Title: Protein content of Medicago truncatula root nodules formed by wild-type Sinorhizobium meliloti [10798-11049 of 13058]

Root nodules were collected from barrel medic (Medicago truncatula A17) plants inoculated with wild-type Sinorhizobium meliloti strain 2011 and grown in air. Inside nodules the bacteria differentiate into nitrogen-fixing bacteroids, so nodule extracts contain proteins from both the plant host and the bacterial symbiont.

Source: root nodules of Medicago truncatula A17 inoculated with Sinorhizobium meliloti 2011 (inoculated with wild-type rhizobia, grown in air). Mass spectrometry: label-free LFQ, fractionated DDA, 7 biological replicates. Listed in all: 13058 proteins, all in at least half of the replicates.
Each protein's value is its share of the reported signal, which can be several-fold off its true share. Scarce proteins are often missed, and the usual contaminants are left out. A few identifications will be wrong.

ID:35936653 (Putative two-component sensor histidine kinase) from Sinorhizobium meliloti: 5.3 ppm
MTR_7g075890 (Subtilisin-like serine protease) from Medicago truncatula: 5.3 ppm
25499460 (Harpin-induced-like protein) from Medicago truncatula: 5.3 ppm
11425035 (Ubiquitin-associated/TS-N domain protein, putative) from Medicago truncatula: 5.3 ppm
ID:35922342 (KdpD histidine kinase) from Sinorhizobium meliloti: 5.3 ppm
cyaC (Putative adenylate cyclase transmembrane protein) from Sinorhizobium meliloti: 5.3 ppm
11418545 (Global transcription factor group protein) from Medicago truncatula: 5.3 ppm
11413148 (Phosphatase 2C family protein) from Medicago truncatula: 5.3 ppm, detected in 6 of 7
A0A072VGS1 (Putative CRAL-TRIO lipid binding domain, CRAL/TRIO domain-containing protein) from Medicago truncatula: 5.3 ppm
A0A072V664 (CW-type zinc-finger protein) from Medicago truncatula: 5.3 ppm
ID:35936302 (Transcriptional regulator,IclR family) from Sinorhizobium meliloti: 5.3 ppm
G7I5X0 (Alpha/beta fold hydrolase) from Medicago truncatula: 5.3 ppm
11419531 (GDA1/CD39 nucleoside phosphatase family protein) from Medicago truncatula: 5.3 ppm
11423648 (Abscisic acid receptor PYL9-like protein) from Medicago truncatula: 5.3 ppm
11409641 (Putative small GTPase superfamily, P-loop containing nucleoside triphosphate hydrolase) from Medicago truncatula: 5.3 ppm, detected in 4 of 7
ID:35968311 (Acyl carrier protein) from Sinorhizobium meliloti: 5.3 ppm, detected in 6 of 7
A0A072UIT9 (BSD domain protein) from Medicago truncatula: 5.3 ppm
25488116 (Chaperone DnaJ-domain protein) from Medicago truncatula: 5.3 ppm
25498091 (DNA polymerase) from Medicago truncatula: 5.3 ppm
11442053 (mRNA cap guanine-N7 methyltransferase) from Medicago truncatula: 5.3 ppm
G7KX01 (Carboxypeptidase) from Medicago truncatula: 5.3 ppm, detected in 6 of 7
A0A072TYC3 (Nodule-specific Glycine Rich Peptide) from Medicago truncatula: 5.3 ppm
G7KZI4 (PfkB family carbohydrate kinase) from Medicago truncatula: 5.3 ppm
ID:35973405 (Putative dextrin ABC sugar transporter,ATP-binding component) from Sinorhizobium meliloti: 5.3 ppm
G7L9D6 (Serine/Threonine-kinase Cx32, related protein) from Medicago truncatula: 5.3 ppm
25495179 (Putative dual-specificity kinase TKL-Pl-4 family) from Medicago truncatula: 5.3 ppm, detected in 4 of 7
11413967 (Putative transcription factor ssDNA-binding-TF family) from Medicago truncatula: 5.3 ppm
ID:35966081 (Hypothetical protein) from Sinorhizobium meliloti: 5.3 ppm, detected in 6 of 7
A0A072V316 (Catalytic/protein phosphatase type 2C) from Medicago truncatula: 5.3 ppm
G8A2H1 (O-linked N-acetylglucosamine transferase) from Medicago truncatula: 5.3 ppm
25502277 (Pectinesterase) from Medicago truncatula: 5.3 ppm
pmtA (Putative phospholipid N-methyltransferase) from Sinorhizobium meliloti: 5.3 ppm
25482165 (Auxilin-like protein) from Medicago truncatula: 5.3 ppm
25493900 (Putative rhomboid protease) from Medicago truncatula: 5.3 ppm, detected in 5 of 7
11423826 (Calmodulin-binding protein) from Medicago truncatula: 5.3 ppm
ID:35937938 (Putative sugar uptake ABC transporter ATP-binding protein) from Sinorhizobium meliloti: 5.3 ppm
11438540 (Pmr5/Cas1p GDSL/SGNH-like acyl-esterase family protein) from Medicago truncatula: 5.3 ppm
MTR_3g088535 (Preprotein translocase SecA family protein, putative) from Medicago truncatula: 5.3 ppm
25484506 (Isoflavone-7-O-methyltransferase) from Medicago truncatula: 5.3 ppm, detected in 5 of 7
25489528 (rRNA processing/ribosome biogenesis protein) from Medicago truncatula: 5.3 ppm
11423505 (FRIGIDA-like protein) from Medicago truncatula: 5.3 ppm
11419299 (LRR receptor-like kinase) from Medicago truncatula: 5.3 ppm, detected in 6 of 7
MTR_1g096980 (Uncharacterized protein) from Medicago truncatula: 5.3 ppm, detected in 5 of 7
MTR_4g061670 (BTB/POZ domain plant protein) from Medicago truncatula: 5.3 ppm, detected in 6 of 7
11427095 (Putative transcription factor C3H family) from Medicago truncatula: 5.3 ppm, detected in 6 of 7
G7K9F9 (Extra-large GTP-binding protein) from Medicago truncatula: 5.3 ppm
25488395 (Adenylate kinase) from Medicago truncatula: 5.3 ppm, detected in 6 of 7
11422317 (Pmr5/Cas1p GDSL/SGNH-like acyl-esterase family protein) from Medicago truncatula: 5.3 ppm
11424413 (LRR and NB-ARC domain disease resistance protein, putative) from Medicago truncatula: 5.3 ppm
MTR_1g015620 (Myosin heavy chain) from Medicago truncatula: 5.3 ppm
ID:35935363 (Putative transcriptional regulator) from Sinorhizobium meliloti: 5.3 ppm
11442657 (Nucleosome/chromatin assembly factor group protein, putative) from Medicago truncatula: 5.3 ppm
11422310 (Putative peptidase S49, protease IV, peptidase S49, SppA, ClpP/crotonase-like protein) from Medicago truncatula: 5.3 ppm, detected in 6 of 7
11411551 (Putative PMR5 domain, PC-Esterase) from Medicago truncatula: 5.3 ppm
25487689 (Tyrosine/nicotianamine family aminotransferase) from Medicago truncatula: 5.2 ppm
G7K0W2 (Mn-specific cation diffusion facilitator transporter MTP8.1) from Medicago truncatula: 5.2 ppm
11423041 (Nuclear protein Es2) from Medicago truncatula: 5.2 ppm
25491214 (Cyclin-dependent kinase) from Medicago truncatula: 5.2 ppm
25489807 (Receptor-like kinase) from Medicago truncatula: 5.2 ppm, detected in 6 of 7
ID:35968588 (Periplasmic dipeptide transport protein precursor) from Sinorhizobium meliloti: 5.2 ppm, detected in 6 of 7
A0A072U0S8 (ATP synthase D chain-like protein, putative) from Medicago truncatula: 5.2 ppm
A0A072UFM7 (Coatomer protein) from Medicago truncatula: 5.2 ppm
11439551 (DNA primase large subunit) from Medicago truncatula: 5.2 ppm
11430617 (Nucleolar essential protein) from Medicago truncatula: 5.2 ppm
G7J311 (WAT1-related protein) from Medicago truncatula: 5.2 ppm, detected in 5 of 7
25496799 (RAB6-interacting protein, putative) from Medicago truncatula: 5.2 ppm
ID:35965934 (hypothetical protein) from Sinorhizobium meliloti: 5.2 ppm
MTR_6g044700 (Nodule Cysteine-Rich (NCR) secreted peptide) from Medicago truncatula: 5.2 ppm, detected in 6 of 7
A0A072VTK8 (Lysine-specific histone demethylase-like protein) from Medicago truncatula: 5.2 ppm
ID:35919911 (Transcriptional regulator,GntR family) from Sinorhizobium meliloti: 5.2 ppm, detected in 5 of 7
ID:35938184 (Putative TonB-dependent receptor precursor) from Sinorhizobium meliloti: 5.2 ppm
ID:35935038 (hypothetical protein) from Sinorhizobium meliloti: 5.2 ppm
11433573 (Putative ribosomal protein S11) from Medicago truncatula: 5.2 ppm, detected in 6 of 7
11420038 (Putative auxin-binding protein) from Medicago truncatula: 5.2 ppm
11432333 (RNA-binding KH domain protein) from Medicago truncatula: 5.2 ppm, detected in 5 of 7
ID:35916000 (ABC transporter,ATP-binding protein) from Sinorhizobium meliloti: 5.2 ppm
11438385 (Probable ribosome biogenesis protein MTR_8g091510) from Medicago truncatula: 5.2 ppm
11442507 (Uncharacterized protein) from Medicago truncatula: 5.2 ppm
11431685 (Phospholipase A2 family protein) from Medicago truncatula: 5.2 ppm
25485680 (Glutathione S-transferase) from Medicago truncatula: 5.2 ppm, detected in 6 of 7
11435382 (CCAAT-binding factor) from Medicago truncatula: 5.2 ppm, detected in 6 of 7
MTR_4g119500 (Nuclear transcription factor Y protein) from Medicago truncatula: 5.2 ppm
11413544 (30S ribosomal protein S20) from Medicago truncatula: 5.2 ppm
ID:35965770 (putative transmembrane protein) from Sinorhizobium meliloti: 5.2 ppm, detected in 4 of 7
G7KEH1 (Nicotinamide-nucleotide adenylyltransferase) from Medicago truncatula: 5.2 ppm
11429289 (Putative alpha/Beta hydrolase) from Medicago truncatula: 5.2 ppm, detected in 6 of 7
A0A072V5J0 (Phospholipid-transporting ATPase) from Medicago truncatula: 5.2 ppm
25486477 (Mechanosensitive ion channel protein) from Medicago truncatula: 5.2 ppm, detected in 6 of 7
11410305 (GRAS family transcription factor) from Medicago truncatula: 5.2 ppm, detected in 4 of 7
25500582 (Putative anticodon-binding, Brix domain-containing protein) from Medicago truncatula: 5.2 ppm, detected in 6 of 7
MTR_1g079410 (Phloem protein 2-B13) from Medicago truncatula: 5.2 ppm
G7JXW7 (Carboxy-terminal region remorin) from Medicago truncatula: 5.2 ppm
11430956 (Leucine-rich receptor-like kinase family protein) from Medicago truncatula: 5.2 ppm
11418154 (D-glycerate dehydrogenase/hydroxypyruvate reductase) from Medicago truncatula: 5.2 ppm, detected in 4 of 7
25493216 (Carboxypeptidase) from Medicago truncatula: 5.2 ppm
G7JQD7 (Putative DNA helicase chromatin remodeling SNF2 family) from Medicago truncatula: 5.1 ppm
11411279 (Peptide/nitrate transporter) from Medicago truncatula: 5.1 ppm, detected in 4 of 7
11417697 (NADPH:quinone oxidoreductase-like protein) from Medicago truncatula: 5.1 ppm, detected in 6 of 7
25484398 (Ethylene receptor) from Medicago truncatula: 5.1 ppm
25492425 (Electron transporter, putative) from Medicago truncatula: 5.1 ppm, detected in 4 of 7
25494149 (Putative rhomboid protease) from Medicago truncatula: 5.1 ppm
ID:35919551 (short chain alcohol dehydrogenase-related dehydrogenase) from Sinorhizobium meliloti: 5.1 ppm
25494034 (Putative RNA polymerase I specific transcription initiation factor RRN3) from Medicago truncatula: 5.1 ppm
11412377 (Putative RNA methyltransferase bin3, bin3-type S-adenosyl-L-methionine binding protein) from Medicago truncatula: 5.1 ppm
ID:35938090 (Putative iron ABC transporter periplasmic solute-binding protein precursor) from Sinorhizobium meliloti: 5.1 ppm
11408294 (Calmodulin-domain kinase CDPK protein) from Medicago truncatula: 5.1 ppm
25497286 (DnaJ-class molecular chaperone) from Medicago truncatula: 5.1 ppm
MTR_1g058350 (B3 DNA-binding domain protein) from Medicago truncatula: 5.1 ppm
25482221 (Putative tRNA pseudouridine(55) synthase) from Medicago truncatula: 5.1 ppm
ID:35968763 (Hypothetical protein) from Sinorhizobium meliloti: 5.1 ppm
25498227 (Dual specificity phosphatase-like protein) from Medicago truncatula: 5.1 ppm, detected in 6 of 7
ID:35934980 (Putative ABC transporter sugar-binding protein) from Sinorhizobium meliloti: 5.1 ppm
25488616 (Cytochrome P450 family 82 protein) from Medicago truncatula: 5.1 ppm
A0A072UD19 (BZIP transcription factor family protein) from Medicago truncatula: 5.1 ppm, detected in 6 of 7
ID:35935339 (Putative polyamine ABC transporter,periplasmic solute-binding protein) from Sinorhizobium meliloti: 5.1 ppm
25502754 (LRR receptor-like kinase) from Medicago truncatula: 5.1 ppm, detected in 6 of 7
11436130 (Putative cystathionine beta-synthase) from Medicago truncatula: 5.1 ppm
11428730 (Flap endonuclease GEN-like protein) from Medicago truncatula: 5.1 ppm
thuR (Transcriptional repressor,likely regulates trehalose transport and catabolism) from Sinorhizobium meliloti: 5.1 ppm
SERKL3 (LRR receptor-like kinase) from Medicago truncatula: 5.1 ppm
exoK (Licheninase) from Sinorhizobium meliloti: 5.1 ppm, detected in 4 of 7
MTR_2g029000 (Prefoldin) from Medicago truncatula: 5.1 ppm
A0A072UXI6 (Calmodulin-binding receptor-like cytoplasmic kinase) from Medicago truncatula: 5.1 ppm
lrp2 (putative leucine-responsive transcriptional regulator,AsnC family) from Sinorhizobium meliloti: 5.1 ppm, detected in 6 of 7
11446764 (Peptide/nitrate transporter) from Medicago truncatula: 5.1 ppm, detected in 5 of 7
ID:35965057 (conserved protein of unknown function) from Sinorhizobium meliloti: 5.1 ppm, detected in 4 of 7
11440553 (Embryo defective 3006 protein, putative) from Medicago truncatula: 5.1 ppm
G7K9A4 (Mg-protoporphyrin IX chelatase) from Medicago truncatula: 5.1 ppm
ID:35937956 (Putative hydroxypyruvate isomerase) from Sinorhizobium meliloti: 5.1 ppm, detected in 6 of 7
G7JWN1 (Amino acid kinase family protein) from Medicago truncatula: 5.1 ppm, detected in 4 of 7
G7IRJ1 (Cellulose synthase H1-like protein) from Medicago truncatula: 5.1 ppm
A0A072UF62 (Cyclin 4) from Medicago truncatula: 5.1 ppm
A0A072V0T4 (Arginine and glutamate-rich protein) from Medicago truncatula: 5.1 ppm, detected in 5 of 7
25489731 (Methyltransferase PMT26-like protein, putative) from Medicago truncatula: 5.1 ppm
radC (putative DNA repair protein) from Sinorhizobium meliloti: 5.1 ppm
Q2HVV9 (Glycoside hydrolase, family 28) from Medicago truncatula: 5.1 ppm
ID:35965863 (hypothetical protein) from Sinorhizobium meliloti: 5.1 ppm
ID:35937083 (Putative transcriptional regulator) from Sinorhizobium meliloti: 5.1 ppm, detected in 4 of 7
11429867 (Chaperonin CPN60-like protein) from Medicago truncatula: 5.1 ppm, detected in 6 of 7
11436047 (Uncharacterized protein) from Medicago truncatula: 5.1 ppm
11427983 (Cytochrome C oxidase assembly protein COX16) from Medicago truncatula: 5.1 ppm, detected in 6 of 7
A0A072VH88 (Haloacid dehalogenase superfamily protein) from Medicago truncatula: 5.1 ppm, detected in 5 of 7
25489455 (Putative mitochondrial carrier protein) from Medicago truncatula: 5.1 ppm
ID:35966458 (putative transmembrane protein) from Sinorhizobium meliloti: 5.1 ppm, detected in 6 of 7
11424320 (Putative glycosyltransferase) from Medicago truncatula: 5.1 ppm
25495189 (Methyl-CpG-binding domain protein) from Medicago truncatula: 5.1 ppm
A0A072TQH3 (Putative transcription factor WD40-like family) from Medicago truncatula: 5.1 ppm
11416444 (Beta-glucosidase) from Medicago truncatula: 5.1 ppm
25482099 (Phospholipid/glycerol acyltransferase family protein) from Medicago truncatula: 5.1 ppm
A0A072VG04 (Myb transcription factor) from Medicago truncatula: 5.1 ppm
25500711 (DEAD-box ATP-dependent RNA helicase family protein) from Medicago truncatula: 5.1 ppm
11432518 (Putative oligosaccharide biosynthesis protein Alg14) from Medicago truncatula: 5.1 ppm
G7KBI8 (MADS box interactor-like protein, putative) from Medicago truncatula: 5.1 ppm
ID:35969127 (Sugar kinase) from Sinorhizobium meliloti: 5.1 ppm
25493754 (Mitochondrial inner membrane translocase subunit Tim17/Tim22/Tim23/peroxisomal protein PMP24) from Medicago truncatula: 5.1 ppm, detected in 6 of 7
11439564 (Glycoside hydrolase family 1 protein) from Medicago truncatula: 5 ppm, detected in 6 of 7
G8A2C3 (Two-component response regulator) from Medicago truncatula: 5 ppm, detected in 6 of 7
ID:35966077 (hypothetical protein) from Sinorhizobium meliloti: 5 ppm
ID:35966063 (Putative transposase number 2 for insertion sequence ISRm30) from Sinorhizobium meliloti: 5 ppm
11419402 (Transcription initiation factor IIA subunit 2) from Medicago truncatula: 5 ppm, detected in 6 of 7
25493695 (Cytochrome P450 family 71 protein) from Medicago truncatula: 5 ppm, detected in 6 of 7
11436176 (Putative small GTPase superfamily, P-loop containing nucleoside triphosphate hydrolase) from Medicago truncatula: 5 ppm
MTR_5g004770 (O-acyltransferase (WSD1-like) family protein) from Medicago truncatula: 5 ppm, detected in 6 of 7
MTR_6g065790 (GYF domain protein) from Medicago truncatula: 5 ppm
ID:35938302 (Putative two-component response regulator) from Sinorhizobium meliloti: 5 ppm
A0A072VED3 (U2 snRNP auxiliary factor large subunit) from Medicago truncatula: 5 ppm
ID:35920692 (ABC transporter,periplasmic solute-binding protein) from Sinorhizobium meliloti: 5 ppm, detected in 4 of 7
G7IK52 (Receptor-like serine/threonine-protein kinase) from Medicago truncatula: 5 ppm
MTR_3g106485 (Flotillin-like) from Medicago truncatula: 5 ppm
A0A072UEG5 (Histone-lysine N-methyltransferase, suvh protein) from Medicago truncatula: 5 ppm
11443951 (Cytochrome P450 family protein) from Medicago truncatula: 5 ppm
25501853 (Lysine ketoglutarate reductase trans-splicing protein) from Medicago truncatula: 5 ppm
25482576 (Putative nucleotide-binding alpha-beta plait domain-containing protein) from Medicago truncatula: 5 ppm
MTR_8g040630 (Transcription factor IIB) from Medicago truncatula: 5 ppm, detected in 6 of 7
MTR_2g044330 (Nodule Cysteine-Rich (NCR) secreted peptide) from Medicago truncatula: 5 ppm, detected in 4 of 7
11444314 (DUF241 domain protein) from Medicago truncatula: 5 ppm, detected in 4 of 7
25483833 (Germin-like protein) from Medicago truncatula: 5 ppm
G8A1A5 (Pre-mRNA-splicing factor RSE1-like protein) from Medicago truncatula: 5 ppm
G7JLN9 (PPR containing protein, putative) from Medicago truncatula: 5 ppm
A0A072U140 (Disease resistance protein (TIR-NBS-LRR class)) from Medicago truncatula: 5 ppm, detected in 4 of 7
11439781 (Putative FMN-binding split barrel) from Medicago truncatula: 5 ppm
11443469 (Putative mRNA (Guanine-N(7)-)-methyltransferase) from Medicago truncatula: 5 ppm
ID:35916777 (Putative hydrolase) from Sinorhizobium meliloti: 5 ppm
G7J3F9 (E3 ubiquitin-protein ligase HERC2-like protein) from Medicago truncatula: 5 ppm
11424438 (O-linked N-acetylglucosamine transferase, ogt protein, putative) from Medicago truncatula: 5 ppm
MTR_5g009770 (Cation/H+ exchanger 3) from Medicago truncatula: 5 ppm
11426579 (Putative ribosomal RNA-processing protein) from Medicago truncatula: 5 ppm, detected in 6 of 7
ID:35968286 (Hypothetical protein) from Sinorhizobium meliloti: 5 ppm, detected in 6 of 7
11413849 (Magnesium transporter CorA family protein) from Medicago truncatula: 5 ppm
A0A072VGZ7 (RNA recognition motif) from Medicago truncatula: 5 ppm
G7JK61 (Nudix hydrolase-like protein) from Medicago truncatula: 5 ppm, detected in 6 of 7
ID:35965396 (Putative aminomethyltransferase) from Sinorhizobium meliloti: 5 ppm
G7IW20 (LRR and NB-ARC domain disease resistance protein) from Medicago truncatula: 5 ppm
ID:35935819 (hypothetical protein) from Sinorhizobium meliloti: 5 ppm
11407247 (Transmembrane protein, putative) from Medicago truncatula: 5 ppm
ID:35967142 (Putative acetyltransferase) from Sinorhizobium meliloti: 5 ppm
A0A072V982 (Hexosyltransferase) from Medicago truncatula: 5 ppm, detected in 6 of 7
25499762 (Ankyrin repeat protein) from Medicago truncatula: 5 ppm
ID:35968121 (hypothetical protein,inner membrane protein) from Sinorhizobium meliloti: 5 ppm, detected in 5 of 7
25487895 (Expansin) from Medicago truncatula: 5 ppm, detected in 5 of 7
A2Q5Z1 (General substrate transporter) from Medicago truncatula: 5 ppm
ID:35921021 (ABC transporter,periplasmic solute-binding protein) from Sinorhizobium meliloti: 5 ppm
25482941 (Uncharacterized protein) from Medicago truncatula: 4.9 ppm
G7KZ72 (Mediator of RNA polymerase II transcription subunit 33A) from Medicago truncatula: 4.9 ppm, detected in 5 of 7
11414682 (Chromatin remodeling factor, putative) from Medicago truncatula: 4.9 ppm
MTR_4g088475 (17.6 kDa class I heat shock protein) from Medicago truncatula: 4.9 ppm, detected in 5 of 7
G7I503 (Putative monosaccharide-transporting ATPase) from Medicago truncatula: 4.9 ppm
11434801 (Putative transcription factor WD40-like family) from Medicago truncatula: 4.9 ppm
A0A072W0Y4 (Cysteine-rich receptor-kinase-like protein) from Medicago truncatula: 4.9 ppm
ID:35968662 (Cytosine deaminase and related metal-dependent hydrolase family protein) from Sinorhizobium meliloti: 4.9 ppm, detected in 5 of 7
25497546 (Bromodomain transcription factor) from Medicago truncatula: 4.9 ppm
25493387 (Putative transcription factor WRKY family) from Medicago truncatula: 4.9 ppm, detected in 6 of 7
25489619 (Cysteine proteinase superfamily protein) from Medicago truncatula: 4.9 ppm, detected in 5 of 7
G7I9J7 (Putative aminoacyltransferase, E1 ubiquitin-activating enzyme) from Medicago truncatula: 4.9 ppm, detected in 6 of 7
25485659 (F-box/LRR protein) from Medicago truncatula: 4.9 ppm
25486643 (Putative tripeptidyl-peptidase II) from Medicago truncatula: 4.9 ppm
smoF (Putative C6 polyol ABC transporter,permease component) from Sinorhizobium meliloti: 4.9 ppm, detected in 6 of 7
11428612 (Transmembrane protein, putative) from Medicago truncatula: 4.9 ppm, detected in 5 of 7
11414497 (Transmembrane protein, putative) from Medicago truncatula: 4.9 ppm, detected in 6 of 7
11407473 (alpha-1,2-Mannosidase) from Medicago truncatula: 4.9 ppm, detected in 6 of 7
25495529 (Cell division cycle-like protein) from Medicago truncatula: 4.9 ppm
25493755 (Uncharacterized protein) from Medicago truncatula: 4.9 ppm
11419111 (LysM-domain receptor-like kinase) from Medicago truncatula: 4.9 ppm, detected in 6 of 7
11418773 (Arogenate dehydratase) from Medicago truncatula: 4.9 ppm
11421849 (Uncharacterized protein) from Medicago truncatula: 4.9 ppm, detected in 5 of 7
A0A072TYI5 (DNA-binding protein, putative) from Medicago truncatula: 4.9 ppm
11418493 (Putative aminoacyltransferase, E1 ubiquitin-activating enzyme) from Medicago truncatula: 4.9 ppm
25499383 (NLI interacting factor-like phosphatase) from Medicago truncatula: 4.9 ppm
ID:35936539 (Hypothetical protein,bleomycin resistance protein family) from Sinorhizobium meliloti: 4.9 ppm
MTR_8g077000 (Transcription initiation factor IIE, putative) from Medicago truncatula: 4.9 ppm, detected in 4 of 7
ID:35968186 (Hypothetical protein) from Sinorhizobium meliloti: 4.9 ppm
11424008 (PsbP domain protein) from Medicago truncatula: 4.9 ppm, detected in 6 of 7
ID:35937934 (Putative sugar uptake ABC transporter periplasmic solute-binding protein precursor) from Sinorhizobium meliloti: 4.9 ppm
25485828 (Drug resistance transporter-like ABC domain protein) from Medicago truncatula: 4.9 ppm
G7J8V8 (Transcriptional adapter) from Medicago truncatula: 4.9 ppm, detected in 5 of 7
gldA (putative glycerol dehydrogenase) from Sinorhizobium meliloti: 4.9 ppm
11417231 (Expansin) from Medicago truncatula: 4.9 ppm, detected in 4 of 7
11433927 (Phosphatidyl-N-methylethanolamine N-methyltransferase) from Medicago truncatula: 4.9 ppm, detected in 6 of 7
25487208 (Pmr5/Cas1p GDSL/SGNH-like acyl-esterase family protein) from Medicago truncatula: 4.9 ppm
25493484 (tRNA-dihydrouridine synthase) from Medicago truncatula: 4.9 ppm
A0A072TWB7 (Substrate carrier family protein) from Medicago truncatula: 4.9 ppm, detected in 6 of 7
11419972 (Protein transport protein Sec61 subunit beta) from Medicago truncatula: 4.9 ppm, detected in 6 of 7
11408164 (Putative transcription factor C3H family) from Medicago truncatula: 4.9 ppm, detected in 4 of 7
MTR_7g029065 (Transcription initiation factor TFIID subunit-like protein, putative) from Medicago truncatula: 4.9 ppm
ID:35934606 (hypothetical protein) from Sinorhizobium meliloti: 4.9 ppm, detected in 4 of 7
11429706 (Channel forming colicins domain-containing protein) from Medicago truncatula: 4.9 ppm, detected in 6 of 7
25489176 (Calcium uniporter protein) from Medicago truncatula: 4.9 ppm, detected in 4 of 7
11415976 (Peptidylprolyl isomerase) from Medicago truncatula: 4.9 ppm
A0A072UAU7 (DNA replication factor CDT1-like protein) from Medicago truncatula: 4.9 ppm
uppS (Putative undecaprenyl pyrophosphate synthetase) from Sinorhizobium meliloti: 4.9 ppm, detected in 6 of 7
G7L053 (Amino-terminal domain cyclin) from Medicago truncatula: 4.9 ppm, detected in 6 of 7
25484643 (Putative transcription factor bZIP family) from Medicago truncatula: 4.9 ppm